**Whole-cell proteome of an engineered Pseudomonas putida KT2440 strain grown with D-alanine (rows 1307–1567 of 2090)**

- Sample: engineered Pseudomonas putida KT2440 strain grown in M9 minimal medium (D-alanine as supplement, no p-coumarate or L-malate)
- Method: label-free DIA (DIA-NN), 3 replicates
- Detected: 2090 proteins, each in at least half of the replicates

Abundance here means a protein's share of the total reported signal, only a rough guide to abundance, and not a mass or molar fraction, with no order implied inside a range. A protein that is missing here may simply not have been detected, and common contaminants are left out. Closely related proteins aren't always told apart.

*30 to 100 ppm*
- aacs – Acetoacetyl-coenzyme A synthetase
- actP-I – Cation/acetate symporter ActP
- adhB – Alcohol dehydrogenase cytochrome c subunit
- aldA – Aldehyde dehydrogenase
- amaA – L-pipecolate oxidase
- amiC – N-acetylmuramoyl-L-alanine amidase AmiC
- amiD – N-acetylmuramoyl-L-alanine amidase
- ampC – Beta-lactamase
- apaG – Protein ApaG
- apaH – Bis(5'-nucleosyl)-tetraphosphatase, symmetrical
- apt – Adenine phosphoribosyltransferase
- aroK – Shikimate kinase
- astA-II – Arginine N-succinyltransferase, subunit alpha
- bglX – Periplasmic beta-glucosidase
- bioF – 8-amino-7-oxononanoate synthase
- bioH – Pimeloyl-[acp] methyl ester esterase
- braE
- catA
- cbpM – Chaperone modulatory protein CbpM
- ccoN-II – cytochrome-c oxidase
- cheB3 – Protein-glutamate methylesterase/protein-glutamine glutaminase of group 3 operon
- cmaX – CmaX protein
- cmoM – tRNA 5-carboxymethoxyuridine methyltransferase
- cobB – Hydrogenobyrinate a,c-diamide synthase
- copA
- csdA – Probable cysteine desulfurase
- csrA – Translational regulator CsrA
- cti – Esterified fatty acid cis/trans isomerase
- curA – NADPH-dependent curcumin/dihydrocurcumin reductase
- czrSA – Sensor protein
- darP – Dual-action ribosomal maturation protein DarP
- dctD-I – HTH-type transcriptional regulatory protein TyrR
- dsbE
- dut – Deoxyuridine 5'-triphosphate nucleotidohydrolase
- epd – Erythrose-4-phosphate dehydrogenase
- fdhA – Formaldehyde dehydrogenase
- fis
- fleN
- frmC – S-formylglutathione hydrolase
- ftsK – DNA translocase FtsK
- ftsX – Cell division protein FtsX
- garD – Galactarate dehydratase
- gcdH – glutaryl-CoA dehydrogenase (ETF)
- glk – Glucokinase
- glpR – DNA-binding transcriptional repressor-GlpR-glycerol-3-phosphate
- gmhA – Phosphoheptose isomerase
- gmhB – D-glycero-beta-D-manno-heptose-1,7-bisphosphate 7-phosphatase
- gshA – Glutamate--cysteine ligase
- hda – Regulator of DnaA that prevents premature reinitiation of DNA replication
- hemD – Uroporphyrinogen-III synthase
- hisE – Phosphoribosyl-ATP pyrophosphatase
- holA – DNA polymerase III subunit delta
- hsdR – Type I restriction enzyme EcoAI R protein
- hslR – Heat shock protein 15
- hutH – Histidine ammonia-lyase
- iorA-II – Isoquinoline 1-oxidoreductase subunit alpha
- ldhA – D-lactate dehydrogenase
- lrp – Leucine-responsive regulatory protein
- maf-2 – 7-methyl-GTP pyrophosphatase
- mazG – Nucleoside triphosphate pyrophosphohydrolase
- mexT – Transcriptional regulator MexT
- minC – Probable septum site-determining protein MinC
- mioC
- mltB – Membrane-bound lytic murein transglycosylase B
- moeA – Molybdopterin molybdenumtransferase
- moeB – Molybdopterin-synthase adenylyltransferase
- mqo2 – Probable malate:quinone oxidoreductase 2
- mreC – Cell shape-determining protein MreC
- murB – UDP-N-acetylenolpyruvoylglucosamine reductase
- mutM – Formamidopyrimidine-DNA glycosylase
- nadD – Probable nicotinate-nucleotide adenylyltransferase
- nadK – NAD kinase
- nlpD
- nudL – NUDIX hydrolase with low 3-phosphohydroxypyruvate phosphatase activity
- opgH – Glucans biosynthesis glucosyltransferase H
- oprH – Outer membrane protein H1
- pcaH – Protocatechuate 3,4-dioxygenase beta chain
- pduO – Corrinoid adenosyltransferase
- pdxA – 4-hydroxythreonine-4-phosphate dehydrogenase
- phnA
- phrB
- pncB – Nicotinate phosphoribosyltransferase
- pncC – NMN amidohydrolase
- ppgL – L-alpha-hydroxyglutaric acid gamma-lactonase
- ppkB – ADP/GDP-polyphosphate phosphotransferase
- PP_0019 – Uncharacterized protein
- PP_0020 – Uncharacterized protein
- PP_0058 – 1-acyl-sn-glycerol-3-phosphate acyltransferase
- PP_0063 – Lipid A biosynthesis lauroyl acyltransferase
- PP_0088 – Luciferase-like monooxygenase
- PP_0094 – 5'-nucleotidase
- PP_0097 – DNA-binding protein
- PP_0103 – Cytochrome c oxidase subunit 2
- PP_0111 – Electron transport protein SCO1/SenC
- PP_0120 – High-affinity zinc uptake system protein ZnuA
- PP_0140 – Mce/MlaD domain-containing protein
- PP_0285 – Probable Fe(2+)-trafficking protein
- PP_0346 – Heptose kinase WapQ
- PP_0347 – Serine/threonine protein kinase
- PP_0416 – Phosphoglycolate phosphatase
- PP_0509 – Uncharacterized protein
- PP_0576 – Lipoprotein
- PP_0580 – MaoC domain protein
- PP_0582 – Thiolase family protein
- PP_0587 – 3-phosphoglycerate kinase
- PP_0637 – Transposase
- PP_0657 – Amino acid ABC transporter, periplasmic amino acid-binding protein
- PP_0707 – Membrane protein
- PP_0738 – Short-chain dehydrogenase
- PP_0749 – Uncharacterized protein
- PP_0797 – DUF2383 domain-containing protein
- PP_0805 – Outer membrane efflux protein
- PP_0919 – ATPase
- PP_0982 – Lipopolysaccharide export system permease protein LptF
- PP_1120 – Uncharacterized protein
- PP_1122 – OmpA family protein
- PP_1153 – Lipoprotein
- PP_1201 – Bacterial virulence domain-containing protein
- PP_1207 – HIT domain-containing protein
- PP_1209 – Cold-shock protein
- PP_1212 – Putative regulatory protein FmdB zinc ribbon domain-containing protein
- PP_1236 – Glycine cleavage system transcriptional repressor
- PP_1313 – Transcriptional regulator, AraC family
- PP_1353 – Small-conductance mechanosensitive channel
- PP_1397 – Uncharacterized protein
- PP_1398 – Flavin reductase like domain-containing protein
- PP_1406 – DUF4917 domain-containing protein
- PP_1412 – 3-hydroxyisobutyryl-CoA hydrolase
- PP_1442 – Proteinase inhibitor I42 chagasin domain-containing protein
- PP_1491 – Chemotaxis protein CheW
- PP_1519 – Lipoprotein
- PP_1526 – Beta-monoglucosyldiacylglycerol synthase
- PP_1585 – Antidote protein
- PP_1631 – AMP nucleosidase
- PP_1722 – ABC transporter, ATP-binding protein
- PP_1759 – DSBA-like thioredoxin domain-containing protein
- PP_1838 – Sulfatase N-terminal domain-containing protein
- PP_1865 – Transposase
- PP_1892 – Dehydrogenase
- PP_1927 – NADPH-dependent FMN reductase ArsH
- PP_1941 – HTH tetR-type domain-containing protein
- PP_1942 – Transcriptional regulator, LysR family
- PP_1964 – dGMP, dTMP, dhydroxyCMP kinase
- PP_1968 – TetR family transcriptional regulator
- PP_2015 – DUF1315 family protein
- PP_2019 – Multidrug efflux transporter, RND family
- PP_2053 – DUF3144 domain-containing protein
- PP_2064 – Multidrug efflux RND membrane fusion protein
- PP_2129 – MOSC domain-containing protein
- PP_2166 – Anti-anti-sigma factor
- PP_2195 – Putrescine-binding periplasmic protein
- PP_2305 – PNPLA domain-containing protein
- PP_2306 – Lipoprotein
- PP_2308 – Acyl-CoA thioesterase II
- PP_2309 – Terminase
- PP_2345 – PepSY domain-containing protein
- PP_2359 – Type 1 pili subunit CsuA/B protein
- PP_2381 – Uncharacterized protein
- PP_2422 – Carboxymuconolactone decarboxylase-like domain-containing protein
- PP_2436 – Transcriptional regulator, LysR family
- PP_2833 – Transcriptional regulator, LysR family
- PP_2930 – L-serine ammonia-lyase
- PP_3024 – ATP-binding protein
- PP_3140 – Glycosyl transferase, group 2 family protein
- PP_3192 – YheO domain-containing protein
- PP_3227 – Transcriptional regulator, LysR family
- PP_3249 – Oxidoreductase
- PP_3291 – Metallo-beta-lactamase family protein
- PP_3359 – Hydroxycinnamic acid degradation regulator
- PP_3527 – Transcriptional regulator, TetR family
- PP_3546 – histidine kinase
- PP_3627 – Uncharacterized protein
- PP_3738 – Transcriptional regulator VanR
- PP_3762 – Response regulator
- PP_3926 – Short-chain dehydrogenase
- PP_3984 – Transposase
- PP_3997 – Glycosyl transferase
- PP_4018 – Acetyltransferase, GNAT family
- PP_4104 – Glutathione S-transferase family protein
- PP_4115 – Uncharacterized protein
- PP_4151 – Excisionase domain protein
- PP_4295 – TetR family transcriptional regulator
- PP_4308 – Transcriptional regulator, AsnC family
- PP_4313 – Peptidyl-prolyl cis-trans isomerase
- PP_4319 – Lipoprotein
- PP_4362 – HPt domain-containing protein
- PP_4393 – Chemotaxis protein
- PP_4432 – Xaa-Pro aminopeptidase
- PP_4460 – Transcriptional regulator, LysR family
- PP_4503 – DNA-binding response regulator
- PP_4540 – Hydrolase, alpha/beta fold family
- PP_4562 – Uncharacterized protein
- PP_4594 – Cystathionine gamma-synthase
- PP_4616 – YebG family protein
- PP_4668 – Transcriptional regulator, LysR family
- PP_4669 – OmpA family protein
- PP_4834 – SPFH domain/Band 7 family protein
- PP_4849 – DnaK protein
- PP_4856 – ferroxidase
- PP_4871 – Cytokinin riboside 5'-monophosphate phosphoribohydrolase
- PP_4921 – Transporter, NCS1 nucleoside transporter family
- PP_4932 – D-arabinose 1-dehydrogenase
- PP_4933 – Metal ABC transporter ATPase
- PP_4942 – GNAT family N-acetyltransferase
- PP_4943 – Glycosyl transferase
- PP_4959 – Diguanylate cyclase
- PP_4961 – Lipoprotein
- PP_4971 – Membrane-bound lytic murein transglycosylase A
- PP_4987 – Chemotaxis protein
- PP_5008 – Poly granule-associated protein
- PP_5010 – Polyhydroxyalkanoic acid system protein
- PP_5023 – Putative glutamine transport system permease protein GlnP
- PP_5034 – Uncharacterized 21.2 kDa protein in hutC 3'region
- PP_5057 – Peptidase, M23/M37 family
- PP_5094 – Pyridoxal phosphate homeostasis protein
- PP_5114 – Ribosomal RNA small subunit methyltransferase D
- PP_5164 – Penicillin amidase family protein
- PP_5174 – Efflux membrane fusion protein, RND family
- PP_5175 – HlyD family secretion protein
- PP_5205 – EVE domain-containing protein
- PP_5263 – cyclic-guanylate-specific phosphodiesterase
- PP_5350 – Transcriptional regulator, RpiR family
- PP_5377 – Metal-binding protein
- PP_5400 – IrrE N-terminal-like domain-containing protein
- psd – Phosphatidylserine decarboxylase proenzyme
- pssA – CDP-diacylglycerol--serine O-phosphatidyltransferase
- pstS
- quiA – Quinate dehydrogenase (Quinone)
- rbsR – DNA-binding transcriptional repressor
- ribF – Riboflavin biosynthesis protein
- rimM – Ribosome maturation factor RimM
- rlmG – Ribosomal RNA large subunit methyltransferase G
- rlmJ – Ribosomal RNA large subunit methyltransferase J
- rsgA – Small ribosomal subunit biogenesis GTPase RsgA
- rsmJ – Ribosomal RNA small subunit methyltransferase J
- sahR – Transcriptional regulator of methionine metabolism
- sbcC – Nuclease SbcCD subunit C
- secF – Protein-export membrane protein SecF
- sspA – Stringent starvation protein A
- tesA – Acyl-CoA thioesterase I/protease I/lysophospholipase L1
- trmJ – tRNA (cytidine/uridine-2'-O-)-methyltransferase TrmJ
- trxC – Thioredoxin 2
- tsaC – Threonylcarbamoyl-AMP synthase
- tsaD – tRNA N6-adenosine threonylcarbamoyltransferase
- ttcA – tRNA-cytidine(32) 2-sulfurtransferase
- ttg2E – Toluene-tolerance protein
- ubiJ – Ubiquinone biosynthesis accessory factor UbiJ
- waaP – Lipopolysaccharide core heptose(I) kinase
- wbpZ – Glycosyl transferase
- xdhA – Xanthine dehydrogenase subunit XdhA
- xseA – Exodeoxyribonuclease 7 large subunit
- ybaK – Cys-tRNA(Pro)/Cys-tRNA(Cys) deacylase
- ycfH – tRNA D-aminoacylase
- yciH – Translation-related factor
- ydcP – Peptidase
- yeaE – Methylglyoxal reductase
- yejF – ABC-type dipeptide transporter
- yggW – Heme chaperone HemW
- ytnA – Uncharacterized amino acid permease YtnA
- zapE – Cell division protein ZapE
- zwfB – Glucose-6-phosphate 1-dehydrogenase